Trypanosoma brucei splicing factor 3a, putative (Tb927.6.3160)

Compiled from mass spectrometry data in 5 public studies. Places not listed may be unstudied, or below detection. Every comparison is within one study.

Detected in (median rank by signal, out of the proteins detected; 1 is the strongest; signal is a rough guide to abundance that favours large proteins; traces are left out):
  bloodstream form [rank 1700 of 3900 (1 study)]
  cultured cells [rank 2300 of 3700 (3 studies, 1400 to 2300)]

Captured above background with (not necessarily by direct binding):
  Y14-TurboID pull-down vs parental control — streptavidin pull-downs from soluble fraction of Trypanosoma brucei procyclic cells — quantified only in Y14 (n=2)